KANL3/Tex30 alpha/beta hydrolase-like domain-containing protein (PP_4249) in Pseudomonas putida

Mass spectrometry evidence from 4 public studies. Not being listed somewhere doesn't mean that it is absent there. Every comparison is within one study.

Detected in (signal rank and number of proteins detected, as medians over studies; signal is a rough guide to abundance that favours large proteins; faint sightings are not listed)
  cultured cells | #1500 of 2900 (2 studies, 1200 to 1700)

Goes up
  1 g/L isoprenol vs glucose, in Pseudomonas putida KT2440 wild-type cells carrying plasmid pTE518: 5.2-fold (n=2)

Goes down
  p-coumarate added to D-alanine and L-malate vs D-alanine and L-malate alone, in engineered Pseudomonas putida KT2440 strain grown in M9 minimal medium: 3-fold (n=3)